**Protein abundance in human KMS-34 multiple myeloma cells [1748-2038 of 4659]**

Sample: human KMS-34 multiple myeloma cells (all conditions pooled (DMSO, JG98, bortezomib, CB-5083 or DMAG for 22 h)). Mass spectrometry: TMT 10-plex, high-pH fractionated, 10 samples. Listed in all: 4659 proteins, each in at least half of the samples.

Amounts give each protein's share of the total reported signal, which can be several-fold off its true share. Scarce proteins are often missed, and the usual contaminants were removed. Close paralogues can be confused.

| gene | protein | share (%) |
| --- | --- | --- |
| USP10 | Ubiquitin carboxyl-terminal hydrolase 10 | 0.012 |
| DCUN1D1 | DCN1-like protein 1 | 0.012 |
| ABCB8 | Mitochondrial potassium channel ATP-binding subunit | 0.012 |
| SEC23B | Protein transport protein Sec23B | 0.012 |
| PSMB10 | Proteasome subunit beta type-10 | 0.012 |
| COLGALT1 | Procollagen galactosyltransferase 1 | 0.012 |
| ERLEC1 | Endoplasmic reticulum lectin 1 | 0.012 |
| TXNDC17 | Thioredoxin domain-containing protein 17 | 0.012 |
| RAB5C | Ras-related protein Rab-5C | 0.012 |
| DIMT1 | Dimethyladenosine transferase | 0.012 |
| RFC2 | Replication factor C subunit 2 | 0.012 |
| NOM1 | Nucleolar MIF4G domain-containing protein 1 | 0.012 |
| FAM50A | Protein FAM50A | 0.012 |
| WTAP | Pre-mRNA-splicing regulator WTAP | 0.012 |
| DBT | Lipoamide acyltransferase component of branched-chain alpha-keto acid dehydrogenase complex, mitochondrial | 0.012 |
| OXSR1 | Serine/threonine-protein kinase OSR1 | 0.012 |
| ATP5MG | ATP synthase F(0) complex subunit g, mitochondrial | 0.012 |
| PSMD10 | 26S proteasome non-ATPase regulatory subunit 10 | 0.012 |
| NDC1 | Nucleoporin NDC1 | 0.011 |
| GSR | Glutathione reductase, mitochondrial | 0.011 |
| TMX2 | Thioredoxin-related transmembrane protein 2 | 0.011 |
| UTP20 | Small subunit processome component 20 homolog | 0.011 |
| NDUFB4 | NADH dehydrogenase [ubiquinone] 1 beta subcomplex subunit 4 | 0.011 |
| PLOD1 | Procollagen-lysine,2-oxoglutarate 5-dioxygenase 1 | 0.011 |
| DDX10 | Probable ATP-dependent RNA helicase DDX10 | 0.011 |
| LARP1 | La-related protein 1 | 0.011 |
| NCLN | BOS complex subunit NCLN | 0.011 |
| SLC4A1AP | Kanadaptin | 0.011 |
| IPO9 | Importin-9 | 0.011 |
| UTP25 | U3 small nucleolar RNA-associated protein 25 homolog | 0.011 |
| FAM98B | Protein FAM98B | 0.011 |
| FAHD2A/FAHD2B | Oxaloacetate tautomerase FAHD2A, mitochondrial | 0.011 |
| DHX29 | ATP-dependent RNA helicase DHX29 | 0.011 |
| AP1B1 | AP-1 complex subunit beta-1 | 0.011 |
| ETFDH | Electron transfer flavoprotein-ubiquinone oxidoreductase, mitochondrial | 0.011 |
| NOL7 | U3 small nucleolar RNA-associated protein NOL7 | 0.011 |
| MPHOSPH10 | U3 small nucleolar ribonucleoprotein protein MPP10 | 0.011 |
| NUCB2 | Nucleobindin-2 | 0.011 |
| RHOC | Rho-related GTP-binding protein RhoC | 0.011 |
| RBM22 | Pre-mRNA-splicing factor RBM22 | 0.011 |
| FAR1 | Fatty acyl-CoA reductase 1 | 0.011 |
| SYNE3 | Nesprin-3 | 0.011 |
| GOLPH3 | Golgi phosphoprotein 3 | 0.011 |
| HEATR1 | HEAT repeat-containing protein 1 | 0.011 |
| TACO1 | Translational activator of cytochrome c oxidase 1 | 0.011 |
| UTP4 | U3 small nucleolar RNA-associated protein 4 homolog | 0.011 |
| THNSL1 | Threonine synthase-like 1 | 0.011 |
| PEA15 | Astrocytic phosphoprotein PEA-15 | 0.011 |
| SLC25A13 | Electrogenic aspartate/glutamate antiporter SLC25A13, mitochondrial | 0.011 |
| ALDH2 | Aldehyde dehydrogenase, mitochondrial | 0.011 |
| USP15 | Ubiquitin carboxyl-terminal hydrolase 15 | 0.011 |
| NDUFS6 | NADH dehydrogenase [ubiquinone] iron-sulfur protein 6, mitochondrial | 0.011 |
| ARPC2 | Actin-related protein 2/3 complex subunit 2 | 0.011 |
| PYGB | Glycogen phosphorylase, brain form | 0.011 |
| NVL | Nuclear valosin-containing protein-like | 0.011 |
| KIF2C | Kinesin-like protein KIF2C | 0.011 |
| OCIAD1 | OCIA domain-containing protein 1 | 0.011 |
| GABPA | GA-binding protein alpha chain | 0.011 |
| FRG1 | Protein FRG1 | 0.011 |
| TMEM43 | Transmembrane protein 43 | 0.011 |
| SPATS2 | Spermatogenesis-associated serine-rich protein 2 | 0.011 |
| SMC6 | Structural maintenance of chromosomes protein 6 | 0.011 |
| TRIAP1 | TP53-regulated inhibitor of apoptosis 1 | 0.011 |
| FKBP15 | FK506-binding protein 15 | 0.011 |
| KRI1 | Protein KRI1 homolog | 0.011 |
| ATP5IF1 | ATPase inhibitor, mitochondrial | 0.011 |
| TBC1D15 | TBC1 domain family member 15 | 0.011 |
| GOSR1 | Golgi SNAP receptor complex member 1 | 0.011 |
| FABP6 | Gastrotropin | 0.011 |
| UBE2D3 | Ubiquitin-conjugating enzyme E2 D3 | 0.011 |
| CTSZ | Cathepsin Z | 0.011 |
| NOL11 | Nucleolar protein 11 | 0.011 |
| ABI1 | Abl interactor 1 | 0.011 |
| NDUFB6 | NADH dehydrogenase [ubiquinone] 1 beta subcomplex subunit 6 | 0.011 |
| EEF1E1 | Eukaryotic translation elongation factor 1 epsilon-1 | 0.011 |
| GFUS | GDP-L-fucose synthase | 0.011 |
| CYFIP1 | Cytoplasmic FMR1-interacting protein 1 | 0.011 |
| EIF2B3 | Translation initiation factor eIF2B subunit gamma | 0.011 |
| TMEM263 | Transmembrane protein 263 | 0.011 |
| SH3GL1 | Endophilin-A2 | 0.011 |
| UPF2 | Regulator of nonsense transcripts 2 | 0.011 |
| RBM42 | RNA-binding protein 42 | 0.011 |
| CSNK2A1/CSNK2A3 | Casein kinase II subunit alpha | 0.011 |
| KIAA1143 | Uncharacterized protein KIAA1143 | 0.011 |
| EXOSC8 | Exosome complex component RRP43 | 0.011 |
| PARP4 | Protein mono-ADP-ribosyltransferase PARP4 | 0.011 |
| XAB2 | Pre-mRNA-splicing factor SYF1 | 0.011 |
| SRRM1 | Serine/arginine repetitive matrix protein 1 | 0.011 |
| SAMD1 | Sterile alpha motif domain-containing protein 1 | 0.011 |
| DLAT | Dihydrolipoyllysine-residue acetyltransferase component of pyruvate dehydrogenase complex, mitochondrial | 0.011 |
| PHPT1 | 14 kDa phosphohistidine phosphatase | 0.011 |
| MTX1 | Metaxin-1 | 0.011 |
| GOPC | Golgi-associated PDZ and coiled-coil motif-containing protein | 0.011 |
| TMEM205 | Transmembrane protein 205 | 0.011 |
| RHEB | GTP-binding protein Rheb | 0.011 |
| CLPTM1L | Lipid scramblase CLPTM1L | 0.011 |
| SUGT1 | Protein SGT1 homolog | 0.011 |
| ERN1 | Serine/threonine-protein kinase/endoribonuclease IRE1 | 0.011 |
| RPIA | Ribose-5-phosphate isomerase | 0.011 |
| HEXA | Beta-hexosaminidase subunit alpha | 0.011 |
| HEXB | Beta-hexosaminidase subunit beta | 0.011 |
| HEATR3 | HEAT repeat-containing protein 3 | 0.011 |
| ARIH2 | E3 ubiquitin-protein ligase ARIH2 | 0.011 |
| AACS | Acetoacetyl-CoA synthetase | 0.011 |
| PDCD6 | Programmed cell death protein 6 | 0.011 |
| RPP38 | Ribonuclease P protein subunit p38 | 0.011 |
| CASP6 | Caspase-6 | 0.011 |
| ITPR2 | Inositol 1,4,5-trisphosphate-gated calcium channel ITPR2 | 0.011 |
| PAM16 | Mitochondrial import inner membrane translocase subunit TIM16 | 0.011 |
| SEPTIN11 | Septin-11 | 0.011 |
| LAMP2 | Lysosome-associated membrane glycoprotein 2 | 0.011 |
| CCDC97 | Coiled-coil domain-containing protein 97 | 0.011 |
| BASP1 | Brain acid soluble protein 1 | 0.011 |
| MRPS34 | Small ribosomal subunit protein mS34 | 0.011 |
| HACL1 | 2-hydroxyacyl-CoA lyase 1 | 0.011 |
| SRM | Spermidine synthase | 0.011 |
| HABP2 | Factor VII-activating protease | 0.011 |
| GBF1 | Golgi-specific brefeldin A-resistance guanine nucleotide exchange factor 1 | 0.011 |
| AGO2 | Protein argonaute-2 | 0.011 |
| TAPBP | Tapasin | 0.011 |
| PPHLN1 | Periphilin-1 | 0.011 |
| MTIF2 | Translation initiation factor IF-2, mitochondrial | 0.011 |
| NUDT4 | Diphosphoinositol polyphosphate phosphohydrolase 2 | 0.011 |
| CDCA8 | Borealin | 0.011 |
| CLNS1A | Methylosome subunit pICln | 0.011 |
| PNPO | Pyridoxine-5'-phosphate oxidase | 0.011 |
| SUN2 | SUN domain-containing protein 2 | 0.011 |
| FAM98A | Protein FAM98A | 0.01 |
| UQCRQ | Cytochrome b-c1 complex subunit 8 | 0.01 |
| HELLS | Lymphoid-specific helicase | 0.01 |
| PSMB6 | Proteasome subunit beta type-6 | 0.01 |
| ACO1 | Cytoplasmic aconitate hydratase | 0.01 |
| GYS1 | Glycogen [starch] synthase, muscle | 0.01 |
| DDX51 | ATP-dependent RNA helicase DDX51 | 0.01 |
| CHMP1A | Charged multivesicular body protein 1a | 0.01 |
| UAP1 | UDP-N-acetylhexosamine pyrophosphorylase | 0.01 |
| MBD1 | Methyl-CpG-binding domain protein 1 | 0.01 |
| RPA3 | Replication protein A 14 kDa subunit | 0.01 |
| MIX23 | Protein MIX23 | 0.01 |
| ICAM1 | Intercellular adhesion molecule 1 | 0.01 |
| ABHD12 | Lysophosphatidylserine lipase ABHD12 | 0.01 |
| MRPL19 | Large ribosomal subunit protein bL19m | 0.01 |
| ALDH3A2 | Aldehyde dehydrogenase family 3 member A2 | 0.01 |
| GTPBP1 | GTP-binding protein 1 | 0.01 |
| DDRGK1 | DDRGK domain-containing protein 1 | 0.01 |
| TRIM56 | E3 ubiquitin-protein ligase TRIM56 | 0.01 |
| PARN | Poly(A)-specific ribonuclease PARN | 0.01 |
| ASCC3 | Activating signal cointegrator 1 complex subunit 3 | 0.01 |
| BYSL | Bystin | 0.01 |
| SCFD1 | Sec1 family domain-containing protein 1 | 0.01 |
| LRBA | Lipopolysaccharide-responsive and beige-like anchor protein | 0.01 |
| UQCRH/UQCRHL | Cytochrome b-c1 complex subunit 6, mitochondrial | 0.01 |
| POLE3 | DNA polymerase epsilon subunit 3 | 0.01 |
| PAIP2 | Polyadenylate-binding protein-interacting protein 2 | 0.01 |
| GCSH | Glycine cleavage system H protein, mitochondrial | 0.01 |
| TUBG1/TUBG2 | Tubulin gamma-1 chain | 0.01 |
| TMEM214 | Transmembrane protein 214 | 0.01 |
| CBFB | Core-binding factor subunit beta | 0.01 |
| CLIP1 | CAP-Gly domain-containing linker protein 1 | 0.01 |
| CDKN2AIP | CDKN2A-interacting protein | 0.01 |
| FNDC3B | Fibronectin type III domain-containing protein 3B | 0.01 |
| ENY2 | Transcription and mRNA export factor ENY2 | 0.01 |
| AFG2A | ATPase family gene 2 protein homolog A | 0.01 |
| CAPN2 | Calpain-2 catalytic subunit | 0.01 |
| RPA2 | Replication protein A 32 kDa subunit | 0.01 |
| BDH1 | D-beta-hydroxybutyrate dehydrogenase, mitochondrial | 0.01 |
| UBAP2 | Ubiquitin-associated protein 2 | 0.01 |
| PDE12 | 2',5'-phosphodiesterase 12 | 0.01 |
| MAK16 | Protein MAK16 homolog | 0.01 |
| EXOSC1 | Exosome complex component CSL4 | 0.01 |
| DNPH1 | 5-hydroxymethyl-dUMP N-hydrolase | 0.01 |
| LTV1 | Protein LTV1 homolog | 0.01 |
| TTC4 | Tetratricopeptide repeat protein 4 | 0.01 |
| DYNC1LI1 | Cytoplasmic dynein 1 light intermediate chain 1 | 0.01 |
| EPS8L2 | Epidermal growth factor receptor kinase substrate 8-like protein 2 | 0.01 |
| CETN2 | Centrin-2 | 0.01 |
| COIL | Coilin | 0.01 |
| CASP1 | Caspase-1 | 0.01 |
| KIF4A | Chromosome-associated kinesin KIF4A | 0.01 |
| CD320 | CD320 antigen | 0.01 |
| PREB | Guanine nucleotide-exchange factor SEC12 | 0.01 |
| SYNRG | Synergin gamma | 0.01 |
| NEDD8 | Ubiquitin-like protein NEDD8 | 0.01 |
| UTP6 | U3 small nucleolar RNA-associated protein 6 homolog | 0.01 |
| RING1 | E3 ubiquitin-protein ligase RING1 | 0.01 |
| SP1 | Transcription factor Sp1 | 0.0099 |
| NIPSNAP3A | Protein NipSnap homolog 3A | 0.0099 |
| VPS28 | Vacuolar protein sorting-associated protein 28 homolog | 0.0099 |
| IKZF3 | Zinc finger protein Aiolos | 0.0099 |
| RTCA | RNA 3'-terminal phosphate cyclase | 0.0099 |
| PSMB2 | Proteasome subunit beta type-2 | 0.0099 |
| ANKZF1 | tRNA endonuclease ANKZF1 | 0.0099 |
| EIF4EBP1 | Eukaryotic translation initiation factor 4E-binding protein 1 | 0.0098 |
| SUZ12 | Polycomb protein SUZ12 | 0.0098 |
| PFN2 | Profilin-2 | 0.0098 |
| TM9SF4 | Transmembrane 9 superfamily member 4 | 0.0098 |
| ARFGAP3 | ADP-ribosylation factor GTPase-activating protein 3 | 0.0098 |
| TATDN1 | Deoxyribonuclease TATDN1 | 0.0098 |
| GSK3B | Glycogen synthase kinase-3 beta | 0.0097 |
| PPP6R3 | Serine/threonine-protein phosphatase 6 regulatory subunit 3 | 0.0097 |
| NDUFB8 | NADH dehydrogenase [ubiquinone] 1 beta subcomplex subunit 8, mitochondrial | 0.0097 |
| EIF3F | Eukaryotic translation initiation factor 3 subunit F | 0.0097 |
| UBA3 | NEDD8-activating enzyme E1 catalytic subunit | 0.0097 |
| MAN2B1 | Lysosomal alpha-mannosidase | 0.0097 |
| RBM33 | RNA-binding protein 33 | 0.0097 |
| RRP8 | Ribosomal RNA-processing protein 8 | 0.0097 |
| ARL8B | ADP-ribosylation factor-like protein 8B | 0.0097 |
| ZNF24 | Zinc finger protein 24 | 0.0097 |
| IKZF1 | DNA-binding protein Ikaros | 0.0097 |
| SRSF4 | Serine/arginine-rich splicing factor 4 | 0.0097 |
| CCDC50 | Coiled-coil domain-containing protein 50 | 0.0097 |
| MRPL11 | Large ribosomal subunit protein uL11m | 0.0096 |
| ACAP2 | Arf-GAP with coiled-coil, ANK repeat and PH domain-containing protein 2 | 0.0096 |
| ADAM10 | Disintegrin and metalloproteinase domain-containing protein 10 | 0.0096 |
| GTF2F2 | General transcription factor IIF subunit 2 | 0.0096 |
| WASHC5 | WASH complex subunit 5 | 0.0096 |
| EMC8 | ER membrane protein complex subunit 8 | 0.0096 |
| FAH | Fumarylacetoacetase | 0.0096 |
| UBE2L6 | Ubiquitin/ISG15-conjugating enzyme E2 L6 | 0.0096 |
| MRPL40 | Large ribosomal subunit protein mL40 | 0.0096 |
| TXNRD2 | Thioredoxin reductase 2, mitochondrial | 0.0096 |
| DARS2 | Aspartate--tRNA ligase, mitochondrial | 0.0096 |
| PSMD5 | 26S proteasome non-ATPase regulatory subunit 5 | 0.0096 |
| STEEP1 | STING ER exit protein | 0.0096 |
| KPNA1 | Importin subunit alpha-5 | 0.0095 |
| SPCS3 | Signal peptidase complex subunit 3 | 0.0095 |
| C8orf33 | UPF0488 protein C8orf33 | 0.0095 |
| PHF10 | PHD finger protein 10 | 0.0095 |
| NOP16 | Nucleolar protein 16 | 0.0095 |
| HMMR | Hyaluronan mediated motility receptor | 0.0095 |
| SCAF4 | SR-related and CTD-associated factor 4 | 0.0095 |
| ARPP19 | cAMP-regulated phosphoprotein 19 | 0.0095 |
| GSS | Glutathione synthetase | 0.0095 |
| JPT1 | Jupiter microtubule associated homolog 1 | 0.0095 |
| PTRH2 | Peptidyl-tRNA hydrolase 2, mitochondrial | 0.0095 |
| DNAJB2 | DnaJ homolog subfamily B member 2 | 0.0095 |
| ILKAP | Integrin-linked kinase-associated serine/threonine phosphatase 2C | 0.0095 |
| ARPC4 | Actin-related protein 2/3 complex subunit 4 | 0.0094 |
| QTRT2 | Queuine tRNA-ribosyltransferase accessory subunit 2 | 0.0094 |
| VAC14 | Protein VAC14 homolog | 0.0094 |
| APBB1IP | Amyloid beta A4 precursor protein-binding family B member 1-interacting protein | 0.0094 |
| GORASP2 | Golgi reassembly-stacking protein 2 | 0.0094 |
| LARS2 | Leucine--tRNA ligase, mitochondrial | 0.0093 |
| SDE2 | Splicing regulator SDE2 | 0.0093 |
| VPS13C | Intermembrane lipid transfer protein VPS13C | 0.0093 |
| SAP30BP | SAP30-binding protein | 0.0093 |
| CMC2 | COX assembly mitochondrial protein 2 homolog | 0.0093 |
| SNRNP40 | U5 small nuclear ribonucleoprotein 40 kDa protein | 0.0093 |
| HSPA13 | Heat shock 70 kDa protein 13 | 0.0093 |
| DHCR7 | 7-dehydrocholesterol reductase | 0.0093 |
| AARS2 | Alanine--tRNA ligase, mitochondrial | 0.0093 |
| GNA13 | Guanine nucleotide-binding protein subunit alpha-13 | 0.0093 |
| ASH2L | Set1/Ash2 histone methyltransferase complex subunit ASH2 | 0.0092 |
| ESD | S-formylglutathione hydrolase | 0.0092 |
| PRIM1 | DNA primase small subunit | 0.0092 |
| RAB5A | Ras-related protein Rab-5A | 0.0092 |
| EIF3K | Eukaryotic translation initiation factor 3 subunit K | 0.0092 |
| CMC1 | COX assembly mitochondrial protein homolog | 0.0092 |
| NDUFS7 | NADH dehydrogenase [ubiquinone] iron-sulfur protein 7, mitochondrial | 0.0092 |
| PPAN | Suppressor of SWI4 1 homolog | 0.0092 |
| ZNG1A/ZNG1B/ZNG1E/… | Zinc-regulated GTPase metalloprotein activator 1A | 0.0092 |
| IPO7 | Importin-7 | 0.0092 |
| GPD1L | Glycerol-3-phosphate dehydrogenase 1-like protein | 0.0092 |
| SMU1 | WD40 repeat-containing protein SMU1 | 0.0092 |
| PURB | Transcriptional regulator protein Pur-beta | 0.0092 |
| HSD17B12 | Very-long-chain 3-oxoacyl-CoA reductase | 0.0092 |
| PLPBP | Pyridoxal phosphate homeostasis protein | 0.0092 |
| ERLIN2 | Erlin-2 | 0.0092 |
| RALA | Ras-related protein Ral-A | 0.0091 |
| CSTB | Cystatin-B | 0.0091 |
| SULT1A1/SULT1A4/SULT1A3/… | Sulfotransferase 1A1 | 0.0091 |
| ALDH1L1 | Cytosolic 10-formyltetrahydrofolate dehydrogenase | 0.0091 |
| FDXR | NADPH:adrenodoxin oxidoreductase, mitochondrial | 0.0091 |
| NDUFA2 | NADH dehydrogenase [ubiquinone] 1 alpha subcomplex subunit 2 | 0.0091 |
| CDKN1B | Cyclin-dependent kinase inhibitor 1B | 0.0091 |
| PAFAH1B1 | Platelet-activating factor acetylhydrolase IB subunit beta | 0.0091 |
| GLRX | Glutaredoxin-1 | 0.0091 |
| MPI | Mannose-6-phosphate isomerase | 0.0091 |
| POLD3 | DNA polymerase delta subunit 3 | 0.0091 |
| PGP | Glycerol-3-phosphate phosphatase | 0.009 |
| MRPL43 | Large ribosomal subunit protein mL43 | 0.009 |
| AFDN | Afadin | 0.009 |
| ISG20 | Interferon-stimulated gene 20 kDa protein | 0.009 |
| PRC1 | Protein regulator of cytokinesis 1 | 0.009 |
| ACSS1 | Acetyl-coenzyme A synthetase 2-like, mitochondrial | 0.009 |
| MRPL9 | Large ribosomal subunit protein bL9m | 0.009 |
| WNK1 | Serine/threonine-protein kinase WNK1 | 0.009 |
| YTHDC1 | YTH domain-containing protein 1 | 0.0089 |
| PELP1 | Proline-, glutamic acid- and leucine-rich protein 1 | 0.0089 |
| POLR2E | DNA-directed RNA polymerases I, II, and III subunit RPABC1 | 0.0089 |
| ABHD11 | sn-1-specific diacylglycerol lipase ABHD11 | 0.0089 |